## Mouse macrophages that engulfed necrotic Jurkat cells compared with exposed non-engulfing macrophages (4 h, negative ion mode)

Cultured mouse macrophages were fed fluorescently labelled, heat-killed human Jurkat T cells, then sorted after four hours into cells that had engulfed dead-cell material and cells from the same wells that had not. Comparing these two populations separates the effects of engulfment itself from those of simply sharing a dish with necrotic debris. Metabolites were measured in negative ion mode, which covers acids and sugar phosphates of central carbon metabolism.

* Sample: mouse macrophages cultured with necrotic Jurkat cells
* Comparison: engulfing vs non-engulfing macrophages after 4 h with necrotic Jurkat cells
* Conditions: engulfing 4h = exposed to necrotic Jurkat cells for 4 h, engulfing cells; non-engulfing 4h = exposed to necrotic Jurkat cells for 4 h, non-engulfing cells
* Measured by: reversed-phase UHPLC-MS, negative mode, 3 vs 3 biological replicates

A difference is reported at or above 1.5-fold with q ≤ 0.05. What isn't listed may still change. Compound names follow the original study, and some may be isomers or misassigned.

Of 33 compounds tested, 4 were higher and none lower in “engulfing 4h” than in “non-engulfing 4h”.

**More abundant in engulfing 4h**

| compound | fold | replicates agreeing | q |
| --- | --- | --- | --- |
| Itaconic acid | 2.5-fold | 3/3 | 0.02 |
| Succinic acid | 2-fold | 3/3 | 0.05 |
| Ribose 1-phosphate | 1.9-fold | 3/3 | 0.04 |
| Citric acid | 1.9-fold | 3/3 | 0.03 |

Itaconic acid, succinic acid and citric acid, all tied to the citric acid cycle, are higher in engulfing macrophages; itaconate is an immunomodulatory macrophage product that inhibits succinate dehydrogenase, which fits the accompanying rise in succinate. Part of the citrate, succinate or ribose 1-phosphate could also come from the digested Jurkat cells.